## DG 36:4

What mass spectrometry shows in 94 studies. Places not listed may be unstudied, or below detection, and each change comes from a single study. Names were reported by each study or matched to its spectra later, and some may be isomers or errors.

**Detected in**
  blood plasma (Homo sapiens) [19 studies]
  liver (Mus musculus) [10 studies]
  blood plasma (Mus musculus) [5 studies]
  blood serum (Homo sapiens) [4 studies]
  feces (Homo sapiens) [4 studies]
  head (Drosophila melanogaster) [3 studies]
  retina (Mus musculus) [3 studies]
  sciatic nerve (Mus musculus) [3 studies]
  blood serum (Mus musculus) [3 studies]
  blood plasma (Rattus norvegicus) [3 studies]
  Huh-7 Lok cells (Homo sapiens) [2 studies]
  subcutaneous adipose tissue (Homo sapiens) [2 studies]
  liver (Homo sapiens) [2 studies]
  cecal contents (Mus musculus) [2 studies]
  kidney (Mus musculus) [2 studies]
  skeletal muscle (Mus musculus) [2 studies]
  cerebral cortex (Mus musculus) [2 studies]
  lung airways (Mus musculus) [2 studies]
  heart (Mus musculus) [2 studies]
  feces (Mus musculus) [2 studies]
  feces (microbial community with Homo sapiens) [2 studies]
  eggs (Aedes albopictus) [1 study]
  bulb (Allium sativum) [1 study]
  seed (Arabidopsis thaliana) [1 study]
  fruit (Fragaria x ananassa) [1 study]
  adipocytes (Homo sapiens) [1 study]
  Huh7 cells (Homo sapiens) [1 study]
  GSC 8-11 cells (Homo sapiens) [1 study]
  pancreatic cyst fluid (Homo sapiens) [1 study]
  skeletal muscle (Homo sapiens) [1 study]
  muscle (Homo sapiens) [1 study]
  K562 cells (Homo sapiens) [1 study]
  breast milk (Homo sapiens) [1 study]
  visceral adipose tissue (Homo sapiens) [1 study]
  jejunum lumen (Homo sapiens) [1 study]
  prostate (Homo sapiens) [1 study]
  hepatocytes (Homo sapiens) [1 study]
  stool (Homo sapiens) [1 study]
  HEK293T cells (Homo sapiens) [1 study]
  thyroid (Homo sapiens) [1 study]
  aortic valve (Homo sapiens) [1 study]
  frontal cortex (Homo sapiens) [1 study]
  temporal cortex (Brodmann area 38) (Homo sapiens) [1 study]
  Hep3B cells (Homo sapiens) [1 study]
  glioblastoma stem cells (Homo sapiens) [1 study]
  leaf (Lactuca sativa) [1 study]
  fruit (Malus domestica) [1 study]
  proximal small intestine (Mus musculus) [1 study]
  distal small intestine (Mus musculus) [1 study]
  dorsal root ganglion (Mus musculus) [1 study]
  macrophages (Mus musculus) [1 study]
  epididymal adipose tissue (Mus musculus) [1 study]
  cecum (Mus musculus) [1 study]
  cecum (Mus musculus with Bacteroides thetaiotaomicron) [1 study]
  ear skin (Mus musculus) [1 study]
  blood serum (Mus musculus with Toxoplasma gondii) [1 study]
  inguinal adipose tissue (Mus musculus) [1 study]
  perigonadal adipose tissue (Mus musculus) [1 study]
  cerebrum (Mus musculus) [1 study]
  CD4+ T cells (Mus musculus) [1 study]
  portal vein plasma (Mus musculus) [1 study]
  leaf (Ocimum basilicum) [1 study]
  supraspinatus muscle (Rattus norvegicus) [1 study]
  distal colon (Rattus norvegicus) [1 study]
  colon (Rattus norvegicus) [1 study]
  intestinal neoplasm (Rattus norvegicus) [1 study]
  fruit (Solanum lycopersicum) [1 study]

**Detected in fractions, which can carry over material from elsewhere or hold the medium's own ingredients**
  corpus luteum, lipid droplets (Bos taurus) [1 study]
  frontal cortex, extracellular vesicles (Homo sapiens) [1 study]

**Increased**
  blood plasma of mice | db/db diabetic vs db/m control | 8x (n=5)
  blood plasma of male C57BL/6 mice | high-fat diet vs control diet, at 24 weeks | 1.6x (n=8)
  blood plasma of healthy adult volunteers | 4 h vs 0 h after a gamma-linolenic acid (borage oil) meal | 2.3x (n=22)
  blood plasma of healthy adult volunteers | 4 h after GLA fat meal vs baseline | 2.4x (n=22)
  blood plasma of healthy adult humans | 2 h vs 0 h after gamma-linolenic acid fat meal | 2.5x (n=22)
  blood plasma of healthy adult humans | 4 h vs 0 h after gamma-linolenic acid fat meal | 3.2x (n=22)
  blood plasma of healthy adults | 4 h after GLA-rich borage oil meal vs before the meal | 3.6x (n=22)
  blood plasma of rats fed a high-fat diet vs blood plasma of rats fed a low-fat control diet | high-fat diet vs low-fat control diet, after meal | 1.6x (n=10)
  serum of adult mice | TgLC vs TgL mice after tamoxifen, both fasted | 1.8x (n=4)
  serum of 250-day-old female mice | high fat diet vs control diet, in Chchd10 S55L mutant mice | 1.9x (n=6)
  breast milk of lactating women | 3 months after delivery vs at delivery | 4.7x (n=44)
  dorsal root ganglia of male C57BL/6 mice | high-fat diet vs control diet, at 16 weeks | 2x (n=10)
  dorsal root ganglia of male C57BL/6 mice | high-fat diet vs control diet, at 24 weeks | 2.8x (n=10)
  stool of healthy adult volunteers | vegan diet vs omnivore diet | 3.3x (n=8)
  feces of infants and young children | age 24 months vs birth | 5.3x (n=40)
  feces of female C57BL/6J mice bearing subcutaneous tumors | grain-based chow vs low-fiber purified diet, both with anti-PD-1 | 5.3x (n=6)
  human RKI1 patient-derived glioblastoma stem cells | CMPD1 (25 µM, 14 days) persister cells vs untreated parent cells | 3.2x (n=3)
  heart of 75-day-old mice | high fat diet vs control diet, in CHCHD10 S55L heterozygous mice | 2.4x (n=8)

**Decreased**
  blood plasma of Ldlr-/- mice fed a high-fat diet enriched in trans unsaturated fatty acids | myriocin vs no myriocin, both on trans-unsaturated high-fat diet | 1.7x (n=10)
  serum of female C57BL/6J mice bearing subcutaneous tumors | low-fiber purified diet vs chow, both with anti-PD-1 | 1.8x (n=8)
  in vitro differentiated CD4+ T cells from wild-type C57BL/6 mice | Th17 conditions vs no added cytokines, wild type | 4.5x (n=3)
  dorsal root ganglia of male C57BL/6 mice | diet reversal to 10% fat vs continued high-fat diet, at 24 weeks | 2.5x (n=10)
  stool of healthy adult volunteers | exclusive enteral nutrition diet vs omnivore diet | 3.7x (n=10)
  human Hep3B cells expressing wild-type PNPLA3 | oleic acid (24 h) vs basal medium, in wild-type PNPLA3 cells | 1.6x (n=12)
  liver of male C57BL/6J mice | aged (112 weeks) vs young (8 weeks) | 1.9x (n=5)
  left supraspinatus muscle of rats | 10 days after rotator cuff tear vs before tear | 1.7x (n=5)